## Caenorhabditis elegans grld-1 (Glutamate Receptor Level Decreased)

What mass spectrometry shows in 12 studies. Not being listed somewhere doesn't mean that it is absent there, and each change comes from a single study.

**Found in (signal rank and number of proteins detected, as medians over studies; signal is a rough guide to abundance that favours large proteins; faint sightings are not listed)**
young adult: no. 1500 of 5200 (2 studies, 1200 to 1800)
whole animal: no. 2100 of 5500 (2 studies, 1900 to 2300)
whole organism: no. 2600 of 5100 (3 studies, 2500 to 3300)
whole body: no. 3400 of 5200 (2 studies, 3400 to 3500)

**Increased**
day 6 vs day 0, wild type, in insoluble protein aggregates from Caenorhabditis elegans: 2× (n=3)
added Sip1 vs no added chaperone, in insoluble fraction of lysate from non-synchronized hsp-17 deletion Caenorhabditis elegans heated at 37 °C: 2.4× (n=4)

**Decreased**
added Sip1 vs no added chaperone, in soluble fraction of lysate from non-synchronized hsp-17 deletion Caenorhabditis elegans heated at 37 °C: 1.7× (n=4)

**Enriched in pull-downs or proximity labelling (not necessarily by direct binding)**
TurboID::NPP-14 pull-down vs TurboID::PIE-1 3'UTR control, in TurboID proximity-labelling pull-downs from adult Caenorhabditis elegans: 2.3× (n=3)
UV-crosslinked vs non-crosslinked oligo(dT) capture, wild type, in oligo(dT) pull-downs from young adult wild-type Caenorhabditis elegans worms: 11× (n=2)
UV-crosslinked vs non-crosslinked oligo(dT) capture, vhl-1(ok161) mutant, in oligo(dT) pull-downs from young adult vhl-1(ok161) mutant Caenorhabditis elegans worms: 7.8× (n=2)